== A0A287HZF0, Pyruvate kinase in Hordeum vulgare ==

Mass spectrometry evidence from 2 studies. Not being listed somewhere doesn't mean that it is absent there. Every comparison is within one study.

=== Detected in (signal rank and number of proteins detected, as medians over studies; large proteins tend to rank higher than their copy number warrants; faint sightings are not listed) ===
shoot | no. 430 of 1800 (1 study)
root | no. 690 of 1900 (1 study)
root tip | no. 1600 of 3900 (1 study)

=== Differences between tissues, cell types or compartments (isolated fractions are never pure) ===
shoot vs root, untreated, in Hordeum vulgare: 2.2x higher (n=3)